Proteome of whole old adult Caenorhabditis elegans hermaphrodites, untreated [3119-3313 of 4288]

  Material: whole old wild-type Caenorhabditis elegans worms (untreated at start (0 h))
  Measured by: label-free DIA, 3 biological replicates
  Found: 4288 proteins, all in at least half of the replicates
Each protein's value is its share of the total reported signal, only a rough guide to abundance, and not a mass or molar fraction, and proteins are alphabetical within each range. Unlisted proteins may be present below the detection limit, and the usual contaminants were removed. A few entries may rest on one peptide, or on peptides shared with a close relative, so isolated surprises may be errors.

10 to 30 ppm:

| gene name | description |
| --- | --- |
| 5N226 | Alpha-2-macroglobulin RAP C-terminal domain-containing protein |
| aakb-2 | Association with the SNF1 complex (ASC) domain-containing protein |
| abts-2 | Anion transporter ABTS-2 |
| acds-10 | Acyl-CoA dehydrogenase family member 11 |
| acl-9 | Phospholipid/glycerol acyltransferase domain-containing protein |
| acs-21 | Fatty Acid CoA Synthetase family |
| adr-2 | Double-stranded RNA-specific adenosine deaminase adr-2 |
| air-2 | Aurora/IPL1-related protein kinase 2 |
| anat-1 | N-acetyltransferase domain-containing protein |
| asah-1 | Acid ceramidase |
| aspm-1 | Calponin-homology (CH) domain-containing protein |
| B0303.7 | Uncharacterized protein B0303.7 |
| best-14 | Bestrophin homolog 14 |
| bli-4 | Endoprotease bli-4 |
| bpnt-1 | 3'(2'),5'-bisphosphate nucleotidase 1 |
| C01G5.5 | NADP-dependent oxidoreductase domain-containing protein |
| C14B1.2 | Conserved plasma membrane protein |
| C15F1.1 |  |
| C34H4.2 | CUB_2 domain-containing protein |
| C51E3.9 | Methyltransf_11 domain-containing protein |
| capg-1 | Condensin complex subunit capg-1 |
| cbp-3 | histone acetyltransferase |
| ccct-1 | Coiled-coil and C2 domain-containing protein 1-like |
| cdr-3 | CaDmium Responsive |
| ceh-38 | Homeobox protein ceh-38 |
| CELE_D1005.2 | UTP--glucose-1-phosphate uridylyltransferase |
| CELE_F01G4.4 | CNH domain-containing protein |
| CELE_F08D12.3 | CC domain-containing protein |
| CELE_F17A9.5 | NADH:flavin oxidoreductase/NADH oxidase N-terminal domain-containing protein |
| CELE_F17C8.9 | Aspartate dehydrogenase domain-containing protein |
| CELE_F23B12.4 | ShKT domain-containing protein |
| CELE_F39H11.1 | Craniofacial development protein 1 |
| CELE_F40F8.11 | NADAR domain-containing protein |
| CELE_F42A10.6 | MD-2-related lipid-recognition domain-containing protein |
| CELE_F42F12.4 | Acireductone dioxygenase |
| CELE_F53H1.4 | PHD-type domain-containing protein |
| CELE_F57H12.6 | DUF148 domain-containing protein |
| CELE_H04M03.3 | DeHydrogenases, Short chain |
| CELE_K02F6.7 | Tudor domain-containing protein |
| CELE_K04C2.2 | DNA polymerase V |
| CELE_K07C5.3 | PARP-type domain-containing protein |
| CELE_K10C3.4 | Transmembrane protein 98 |
| CELE_K10C3.5 | Elongation factor-like 1 |
| CELE_R03H10.1 | F-box associated domain-containing protein |
| CELE_R166.2 | Cleft lip and palate transmembrane protein 1 homolog |
| CELE_T09F3.2 | Carrier protein (C2) |
| CELE_T19B4.5 | Uncharacterized protein |
| CELE_T25G3.3 | 60S ribosomal export protein NMD3 |
| CELE_VC5.2 | Laminin EGF-like domain-containing protein |
| CELE_W01G7.4 | Probable RNA polymerase II nuclear localization protein SLC7A6OS |
| CELE_W06B4.1 | Lipase_3 domain-containing protein |
| CELE_Y23H5B.5 | U3 small nucleolar RNA-associated protein 15 homolog |
| CELE_Y25C1A.14 | Uncharacterized protein |
| CELE_Y34D9A.7 | PSP proline-rich domain-containing protein |
| CELE_Y39E4B.10 |  |
| CELE_Y41D4A.4 | Transmembrane 9 superfamily member |
| CELE_Y45F10B.13 | Chitin-binding type-2 domain-containing protein |
| CELE_Y47G6A.9 | DNA-directed RNA polymerase III subunit |
| CELE_Y54G11A.7 | Tetratricopeptide repeat protein 38 |
| CELE_Y55F3AM.9 | Ubiquitin carboxyl-terminal hydrolase |
| CELE_Y57E12AL.6 | Uncharacterized protein |
| CELE_Y59A8B.12 | MATH domain-containing protein |
| CELE_Y65B4A.8 | Cytidyltransferase-like domain-containing protein |
| CELE_Y73C8B.3 | AB hydrolase-1 domain-containing protein |
| CELE_ZK228.3 | YitH/HolE acetyltransferase (GNAT) domain-containing protein |
| CELE_ZK858.6 | Transmembrane 9 superfamily member |
| chdh-1 | Glucose-methanol-choline oxidoreductase N-terminal domain-containing protein |
| cids-1 | CID domain-containing protein 1 |
| ckb-4 | Choline/ethanolamine kinase |
| clh-1 | CBS domain-containing protein |
| clpf-1 | Protein clpf-1 |
| coq-6 | Ubiquinone biosynthesis monooxygenase COQ6, mitochondrial |
| cpna-2 | Copine family protein 2 |
| cst-1 | Serine/threonine-protein kinase cst-1 |
| ctc-1 | Cytochrome c oxidase subunit 1 |
| cup-2 | Derlin-1 |
| cyld-1 | ubiquitinyl hydrolase 1 |
| cyn-10 | Peptidyl-prolyl cis-trans isomerase 10 |
| dbr-1 | Lariat debranching enzyme |
| dhs-26 | DeHydrogenases, Short chain |
| dis-3 | Probable exosome complex exonuclease RRP44 |
| dpff-1 | Zinc finger protein dpff-1 |
| drh-3 | Helicase ATP-binding domain-containing protein |
| dsbn-1 | Dysbindin protein homolog |
| dsc-4 | Microsomal triglyceride transfer protein homolog |
| E02H1.5 | Uncharacterized protein E02H1.5 |
| eelo-2 | Peptidase M3A/M3B catalytic domain-containing protein |
| egc-3 | CHK kinase-like domain-containing protein |
| egg-6 | Leucine-rich repeat-containing protein egg-6 |
| ekl-1 | Tudor domain-containing protein |
| emb-30 | Abnormal embryogenesis protein 30 |
| exos-7 | Ribosomal RNA-processing protein 42 |
| F09G2.8 | Probable phospholipase D F09G2.8 |
| F45G2.8 | Mitochondrial import inner membrane translocase subunit tim-16 |
| faah-6 | Amidase domain-containing protein |
| far-8 | Fatty Acid/Retinol binding protein |
| fat-6 | Delta(9)-fatty-acid desaturase fat-6 |
| flad-1 | Probable FAD synthase |
| gba-4 | Putative glucosylceramidase 4 |
| gex-4 | GPN-loop GTPase 3 |
| gldi-5 | Chondroitin proteoglycan 4 domain-containing protein |
| glo-1 | Ras-related protein Rab |
| gls-1 | Germline survival defective-1 |
| grd-10 | Ground-like domain-containing protein |
| gst-20 | glutathione transferase |
| haf-3 | ABC transmembrane type-1 domain-containing protein |
| ham-3 | SWI/SNF chromatin-remodeling accessory subunit 1 |
| hex-2 | beta-N-acetylhexosaminidase |
| him-1 | Structural maintenance of chromosomes protein 1 |
| him-10 | Kinetochore protein Nuf2 homolog |
| idpc-6 | Intrinsically Disordered Protein, class C |
| igdb-2 | Ig-like and fibronectin type-III domain-containing protein 2 |
| iscu-1 | NIF system FeS cluster assembly NifU N-terminal domain-containing protein |
| jhdm-1 | JmjC domain-containing histone demethylation protein 1 |
| lgg-2 | Protein lgg-2 |
| lid-1 | Abhydrolase domain-containing protein lid-1 |
| lipl-7 | Lipase |
| ltah-1.2 | Peptidase M1 leukotriene A4 hydrolase/aminopeptidase C-terminal domain-containing protein |
| mdt-29 | Mediator of RNA polymerase II transcription subunit 29 |
| mdt-4 | Mediator of RNA polymerase II transcription subunit 4 |
| mdt-6 | Mediator of RNA polymerase II transcription subunit 6 |
| mel-28 | Protein mel-28 |
| met-2 | Histone-lysine N-methyltransferase met-2 |
| mrck-1 | Serine/threonine-protein kinase mrck-1 |
| mrp-4 | Multidrug resistance-associated protein 1 |
| mrpl-15 | Large ribosomal subunit protein uL15m |
| mrpl-39 | Mitochondrial Ribosomal Protein, Large |
| mrpl-48 | Small ribosomal subunit protein uS10 domain-containing protein |
| mrps-15 | Small ribosomal subunit protein uS15m |
| mrps-18a | 28S ribosomal protein S18a, mitochondrial |
| mrps-2 | Small ribosomal subunit protein uS2m |
| mrps-30 | Mitochondrial Ribosomal Protein, Small |
| mrps-9 | Small ribosomal subunit protein uS9m |
| msh-2 | DNA mismatch repair proteins mutS family domain-containing protein |
| nft-1 | Nitrilase and fragile histidine triad fusion protein NitFhit |
| nobh-1 | RNA-binding protein NOB1 |
| npp-3 | Nuclear Pore complex Protein |
| nra-1 | Nicotinic receptor-associated protein 1 |
| ntl-9 | CCR4-NOT transcription complex subunit 9 |
| odr-4 | Odorant response abnormal protein 4 |
| pap-1 | Poly(A) polymerase |
| pcm-1 | Protein-L-isoaspartate O-methyltransferase |
| pgap-1 | GPI inositol-deacylase |
| phy-2 | Prolyl 4-hydroxylase subunit alpha-2 |
| pitr-3 | Phosphate transporter |
| pnc-1 | nicotinamidase |
| pnk-4 | 4'-phosphopantetheine phosphatase |
| ppk-1 | PIPK domain-containing protein |
| pqn-51 | Prion-like-(Q/N-rich)-domain-bearing protein |
| psf-3 | DNA replication complex GINS protein PSF3 |
| pud-4 | Up-regulated in Daf-2 domain-containing protein |
| puf-12 | Pumilio domain-containing protein 12 |
| puf-3 | PUM-HD domain-containing protein |
| rab-6.2 | Ras-related protein rab-6.2 |
| rips-1 | Methyltransferase domain-containing protein |
| rml-5 | NAD(P)-binding domain-containing protein |
| rnf-126 | RING-type E3 ubiquitin transferase |
| rnp-7 | U1 small nuclear ribonucleoprotein 70 kDa |
| rpb-2 | DNA-directed RNA polymerase II subunit RPB2 |
| rsp-7 | Probable splicing factor, arginine/serine-rich 7 |
| sacm-1l | Phosphatidylinositol-3-phosphatase SAC1 |
| scm-1 | Secretory carrier-associated membrane protein |
| sel-1 | S5 DRBM domain-containing protein |
| skih-2 | Helicase SKI2W |
| srr-4 | Serpentine Receptor, class R |
| stim-1 | Stromal interaction molecule 1 |
| suf-1 | Suppressor of forked domain-containing protein |
| sup-17 | Disintegrin and metalloproteinase domain-containing protein 10 homolog |
| swm-1 | Serine protease inhibitor swm-1 |
| swsn-9 | Bromo domain-containing protein |
| syp-1 | Synaptonemal complex protein SYP-1 |
| tmem-120 | Transmembrane protein 120 homolog |
| toca-1 | Transducer of Cdc42-dependent actin assembly protein 1 homolog |
| tre-1 | Trehalase |
| ttc-37 | TPR_REGION domain-containing protein |
| twk-32 | Fibronectin type-III domain-containing protein |
| ubc-15 | UBC core domain-containing protein |
| ubr-5 | E3 ubiquitin-protein ligase UBR5 |
| ufd-2 | Ubiquitin conjugation factor E4 ufd-2 |
| ugt-26 | UDP-glucuronosyltransferase |
| wdr-12 | Ribosome biogenesis protein WDR12 homolog |
| wve-1 | Wiskott-Aldrich syndrome protein family member |
| wwp-1 | E3 ubiquitin-protein ligase wwp-1 |
| Y54E10A.10 | Ribosome production factor 2 homolog |
| Y54E10A.11 | E3 ubiquitin-protein ligase listerin |
| Y82E9BR.3 | ATP synthase c subunit |
| yap-1 | Yes-associated protein homolog 1 |
| yif-1 | Protein YIF1 |
| zen-4 | Kinesin-like protein |
| zfr-1 | DZF domain-containing protein |
| ZK1098.4 | Translation initiation factor eIF2B subunit alpha |
| ZK1128.1 | Protein arginine methyltransferase NDUFAF7 homolog, mitochondrial |
| ZK1320.3 | Uncharacterized protein ZK1320.3 |
| ZK550.6 | Probable phytanoyl-CoA dioxygenase |
| zyg-12 | Zygote defective protein 12 |